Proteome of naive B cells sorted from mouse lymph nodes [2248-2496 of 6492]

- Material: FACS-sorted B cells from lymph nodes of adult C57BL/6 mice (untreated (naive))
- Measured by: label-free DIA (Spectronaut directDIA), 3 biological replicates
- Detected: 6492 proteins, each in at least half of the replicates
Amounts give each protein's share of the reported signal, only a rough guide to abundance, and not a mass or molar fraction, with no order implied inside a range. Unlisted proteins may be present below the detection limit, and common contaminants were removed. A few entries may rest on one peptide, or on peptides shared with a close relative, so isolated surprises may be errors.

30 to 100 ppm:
ATP-binding cassette sub-family D member 1 (Abcd1); ATP-binding cassette sub-family F member 2 (Abcf2); Lysophosphatidylserine lipase ABHD12 (Abhd12); Golgi resident protein GCP60 (Acbd3); Lysophosphatidic acid phosphatase type 6 (Acp6); Aminoacylase-1 (Acy1); Double-stranded RNA-specific adenosine deaminase (Adar); Alkyldihydroxyacetonephosphate synthase, peroxisomal (Agps); Rho GTPase-activating protein 26 (Arhgap26); AT-rich interactive domain-containing protein 4B (Arid4b); Argininosuccinate lyase (Asl); Isoaspartyl peptidase/L-asparaginase (Asrgl1); Copper transport protein ATOX1 (Atox1); Sodium/potassium-transporting ATPase subunit beta-3 (Atp1b3); BAG family molecular chaperone regulator 1 (Bag1); BAG family molecular chaperone regulator 5 (Bag5); BRCA2 and CDKN1A-interacting protein (Bccip); Transcription factor BTF3 homolog 4 (Btf3l4); Calcium/calmodulin-dependent protein kinase type II subunit beta (Camk2b); Coiled-coil domain-containing protein 12 (Ccdc12); Complement decay-accelerating factor, GPI-anchored (Cd55); Cyclin-dependent kinase 2 (Cdk2).
Ceramide synthase 2 (Cers2); Centrin-2 (Cetn2); Chromosome alignment-maintaining phosphoprotein 1 (Champ1); Complement component receptor 1-like protein (Cr1l); Histone lysine acetyltransferase CREBBP (Crebbp); Casein kinase I isoform alpha (Csnk1a1); Casein kinase II subunit alpha' (Csnk2a2); Pre-mRNA-splicing factor CWC22 homolog (Cwc22); Spliceosome-associated protein CWC27 homolog (Cwc27); CXXC motif containing zinc binding protein (Czib); Dynactin subunit 4 (Dctn4); ATP-dependent RNA helicase DDX55 (Ddx55); Probable ATP-dependent RNA helicase DDX56 (Ddx56); Dimethyladenosine transferase (Dimt1); DnaJ homolog subfamily C member 11 (Dnajc11); Protein Dr1 (Dr1); Transcription factor COE1 (Ebf1); Enhancer of mRNA-decapping protein 3 (Edc3); Elongin-C (Eloc); Very long chain fatty acid elongase 1 (Elovl1); GTPase Era, mitochondrial (Eral1); Protein FAM32A (Fam32a).
Protein FAM76B (Fam76b); F-box only protein 22 (Fbxo22); Mannose-1-phosphate guanylyltransferase regulatory subunit alpha (Gmppa); N-acetylglucosamine-6-sulfatase (Gns); General transcription factor II-I (Gtf2i); General transcription factor 3C polypeptide 4 (Gtf3c4); Very-long-chain (3R)-3-hydroxyacyl-CoA dehydratase 3 (Hacd3); Tyrosine-protein kinase HCK (Hck); DNA helicase B (Helb); Hepatocyte growth factor-regulated tyrosine kinase substrate (Hgs); (3R)-3-hydroxyacyl-CoA dehydrogenase (Hsd17b8); Isopentenyl-diphosphate Delta-isomerase 1 (Idi1); A0A0A6Immunoglobulin heavy variable V1-18 (Ighv1-18); Integrator complex subunit 10 (Ints10); Integrator complex subunit 13 (IntS13); Integrator complex subunit 9 (Ints9); IQ motif and SEC7 domain-containing protein 1 (Iqsec1); E3 ubiquitin-protein ligase Itchy (Itch); Jupiter microtubule associated homolog 1 (Jpt1); Histone acetyltransferase KAT6A (Kat6a); Alpha-ketoglutarate dehydrogenase component 4 (Kgd4); Protein KHNYN (Khnyn).
Lysosome-associated membrane glycoprotein 2 (Lamp2); Glutathione S-transferase LANCL1 (Lancl1); DNA ligase 3 (Lig3); U6 snRNA-associated Sm-like protein LSm3 (Lsm3); Dual specificity mitogen-activated protein kinase kinase 2 (Map2k2); Mitogen-activated protein kinase kinase kinase kinase 2 (Map4k2); Membrane-bound acylglycerophosphatidylinositol O-acyltransferase MBOAT7 (Mboat7); Mini-chromosome maintenance complex-binding protein (Mcmbp); Adenylyltransferase and sulfurtransferase MOCS3 (Mocs3); 3-mercaptopyruvate sulfurtransferase (Mpst); Small ribosomal subunit protein mS27 (Mrps27); 5-formyltetrahydrofolate cyclo-ligase (Mthfs); Methionine synthase (Mtr); Arylamine N-acetyltransferase 2 (Nat2); Nuclear cap-binding protein subunit 2 (Ncbp2); Nuclear receptor corepressor 1 (Ncor1); NADH dehydrogenase [ubiquinone] 1 alpha subcomplex subunit 11 (Ndufa11); NADH dehydrogenase [ubiquinone] 1 alpha subcomplex subunit 5 (Ndufa5); NADH dehydrogenase [ubiquinone] 1 alpha subcomplex subunit 7 (Ndufa7); NADH dehydrogenase [ubiquinone] 1 beta subcomplex subunit 11, mitochondrial (Ndufb11); Nuclear factor of activated T-cells, cytoplasmic 1 (Nfatc1); NmrA-like family domain-containing protein 1 (Nmral1).
Nurim (Nrm); ADP-sugar pyrophosphatase (Nudt5); Nucleoporin NUP188 (Nup188); Oligosaccharyltransferase complex subunit OSTC (Ostc); OTU domain-containing protein 4 (Otud4); 4'-phosphopantetheine phosphatase (Pank4); Protein mono-ADP-ribosyltransferase PARP9 (Parp9); PAX3- and PAX7-binding protein 1 (Paxbp1); Pre-mRNA cleavage complex 2 protein Pcf11 (Pcf11); cGMP-dependent 3',5'-cyclic phosphodiesterase (Pde2a); [Pyruvate dehydrogenase (acetyl-transferring)] kinase isozyme 3, mitochondrial (Pdk3); Prefoldin subunit 1 (Pfdn1); PHD finger protein 6 (Phf6); Histone lysine demethylase PHF8 (Phf8); Pleckstrin homology domain-containing family F member 2 (Plekhf2); Peptidyl-prolyl cis-trans isomerase E (Ppie); Peptidyl-prolyl cis-trans isomerase G (Ppig); Serine/threonine-protein phosphatase 2A 65 kDa regulatory subunit A beta isoform (Ppp2r1b); Serine/threonine-protein phosphatase 4 regulatory subunit 2 (Ppp4r2); Guanine nucleotide-exchange factor SEC12 (Preb); 5'-AMP-activated protein kinase subunit gamma-1 (Prkag1); Proline-rich protein 14 (Prr14).
Protein PRRC1 (Prrc1); Peroxiredoxin-like 2A (Prxl2a); Phosphoserine aminotransferase (Psat1); Prostaglandin reductase 2 (Ptgr2); Protein tyrosine phosphatase type IVA 2 (Ptp4a2); Pumilio homolog 1 (Pum1); Pseudouridylate synthase 1 homolog (Pus1); Paxillin (Pxn); Glycogen phosphorylase, liver form (Pygl); Rab5 GDP/GTP exchange factor (Rabgef1); B2Rap guanine nucleotide exchange factor (GEF) 6 (Rapgef6); Probable arginine--tRNA ligase, mitochondrial (Rars2); RNA-binding protein 42 (Rbm42); Ribosomal oxygenase 2 (Riox2); Ras-related protein R-Ras2 (Rras2); E9SR-related CTD-associated factor 11 (Scaf11); Small glutamine-rich tetratricopeptide repeat-containing protein alpha (Sgta); SH3 domain-binding protein 1 (Sh3bp1); Sodium/nucleoside cotransporter 2 (Slc28a2); SWI/SNF-related matrix-associated actin-dependent regulator of chromatin subfamily D member 1 (Smarcd1); Spindlin-1 (Spin1); Stromal interaction molecule 1 (Stim1).
ATP-dependent RNA helicase SUPV3L1, mitochondrial (Supv3l1); Transcription initiation factor TFIID subunit 6 (Taf6); Protein TASOR (Tasor); Q91V-type proton ATPase subunit a (Tcirg1); THO complex subunit 6 homolog (Thoc6); tRNA (guanine(6)-N(2))-methyltransferase THUMP3 (Thumpd3); Transmembrane emp24 domain-containing protein 2 (Tmed2); Voltage-gated monoatomic cation channel TMEM109 (Tmem109); Tumor necrosis factor alpha-induced protein 8 (Tnfaip8); Torsin-3A (Tor3a); E9Tripartite motif-containing 5 (Trim5); Tubulin alpha-3 chain (Tuba3a); Gamma-tubulin complex component 2 (Tubgcp2); Ubiquilin-2 (Ubqln2); E3 ubiquitin-protein ligase UBR1 (Ubr1); Uridine-cytidine kinase-like 1 (Uckl1); Ubiquitin recognition factor in ER-associated degradation protein 1 (Ufd1); Protein unc-45 homolog A (Unc45a); Nucleolar pre-ribosomal-associated protein 1 (Urb1); U3 small nucleolar RNA-associated protein 15 homolog (Utp15); UV radiation resistance-associated protein (Uvrag); Synaptic vesicle membrane protein VAT-1 homolog (Vat1).
Ribosome biogenesis protein WDR12 (Wdr12); WD repeat-containing protein 18 (Wdr18); 5'-3' exoribonuclease 1 (Xrn1); ATP-dependent zinc metalloprotease YME1L1 (Yme1l1); Zinc finger protein 592 (Znf592); Zyxin (Zyx).

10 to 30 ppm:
ATP-binding cassette sub-family F member 3 (Abcf3); Adhesion G protein-coupled receptor E5 (Adgre5); Dolichyl-phosphate beta-glucosyltransferase (Alg5); Beta-arrestin-1 (Arrb1); BCL11 transcription factor A (Bcl11a); 18S rRNA (guanine-N(7))-methyltransferase (Bud23); Cysteine--tRNA ligase, cytoplasmic (Cars1); Cell division cycle protein 23 homolog (Cdc23); CDK5 regulatory subunit-associated protein 3 (Cdk5rap3); Cyclin-dependent kinase 9 (Cdk9); Centrosomal protein of 162 kDa (Cep162); Chromodomain-helicase-DNA-binding protein 2 (Chd2); Polyribonucleotide 5'-hydroxyl-kinase Clp1 (Clp1); Cytochrome b5 type B (Cyb5b); Cytochrome b-245 light chain (Cyba); DDB1- and CUL4-associated factor 13 (Dcaf13); Probable ATP-dependent RNA helicase DDX10 (Ddx10); Diacylglycerol kinase zeta (Dgkz); Q6DEAH (Asp-Glu-Ala-His) box polypeptide 37 (Dhx37); Alpha-endosulfine (Ensa); Endoplasmic reticulum metallopeptidase 1 (Ermp1).
Protein C-ets-1 (Ets1); FH1/FH2 domain-containing protein 1 (Fhod1); Glucocorticoid modulatory element-binding protein 2 (Gmeb2); GMP reductase 2 (Gmpr2); G-patch domain and KOW motifs-containing protein (Gpkow); Glycogenin-1 (Gyg1); 3-hydroxyisobutyrate dehydrogenase, mitochondrial (Hibadh); Porphobilinogen deaminase (Hmbs); Immunoglobulin kappa chain variable 6-17 (Igkv6-17); Histone-lysine N-methyltransferase 2A (Kmt2a); Importin subunit alpha-4 (Kpna3); Ribosomal biogenesis protein LAS1L (Las1l); Inner nuclear membrane protein Man1 (Lemd3); MARCKS-related protein (Marcksl1); N(6)-adenosine-methyltransferase catalytic subunit METTL3 (Mettl3); GATOR2 complex protein MIOS (Mios); Mortality factor 4-like protein 1 (Morf4l1); Double-strand break repair protein MRE11 (Mre11); Unconventional myosin-Id (Myo1d); NADH dehydrogenase [ubiquinone] 1 beta subcomplex subunit 5, mitochondrial (Ndufb5); NADH dehydrogenase [ubiquinone] iron-sulfur protein 6, mitochondrial (Ndufs6).
Enhancer of filamentation 1 (Nedd9); Ribosome quality control complex subunit NEMF (Nemf); Cysteine desulfurase (Nfs1); Protein NipSnap homolog 1 (Nipsnap1); Nucleolar protein 6 (Nol6); BOS complex subunit NOMO1 (Nomo1); Nucleolar protein 14 (Nop14); Nucleoporin Nup37 (Nup37); Nuclear pore glycoprotein p62 (Nup62); Nuclear pore complex protein Nup88 (Nup88); Oxysterol-binding protein-related protein 8 (Osbpl8); Ig kappa chain V-II region 26-10 (P01631); Ig kappa chain V-V region HP R16.7 (P01644); Poly [ADP-ribose] polymerase 2 (Parp2); [Pyruvate dehydrogenase (acetyl-transferring)] kinase isozyme 1, mitochondrial (Pdk1); Membrane-associated progesterone receptor component 1 (Pgrmc1); Phosphatidylinositol 5-phosphate 4-kinase type-2 alpha (Pip4k2a); Pogo transposable element with ZNF domain (Pogz); DNA polymerase beta (Polb); DNA polymerase delta subunit 3 (Pold3); Q8Processing of 1, ribonuclease P/MRP family, (S. cerevisiae) (Pop1).
Prosaposin (Psap); Receptor-type tyrosine-protein phosphatase eta (Ptprj); Reticulocalbin-2 (Rcn2); mRNA-capping enzyme (Rngtt); Ribosomal RNA processing protein 1 homolog A (Rrp1); Semaphorin-4D (Sema4d); Sialic acid-binding Ig-like lectin 10 (Siglec10); Signal transducer and activator of transcription 5A (Stat5a); A0A2I3TATA-box binding protein associated factor 4 (Taf4); F-box-like/WD repeat-containing protein TBL1XR1 (Tbl1xr1); Telomeric repeat-binding factor 2 (Terf2); Transmembrane emp24 domain-containing protein 5 (Tmed5); 182 kDa tankyrase-1-binding protein (Tnks1bp1); Transformer-2 protein homolog alpha (Tra2a); Three-prime repair exonuclease 1 (Trex1); E3 ubiquitin-protein ligase TRIM33 (Trim33); Tubulin--tyrosine ligase-like protein 12 (Ttll12); Ubiquitin conjugation factor E4 B (Ube4b); UBX domain-containing protein 7 (Ubxn7); Ubiquitin carboxyl-terminal hydrolase 19 (Usp19); Ubiquitin carboxyl-terminal hydrolase 25 (Usp25).
WD repeat-containing protein 75 (Wdr75); Pre-mRNA-splicing regulator WTAP (Wtap); Z-DNA-binding protein 1 (Zbp1); Cytoplasmic 60S subunit biogenesis factor ZNF622 (Znf622); Zinc finger protein ZPR1 (Zpr1).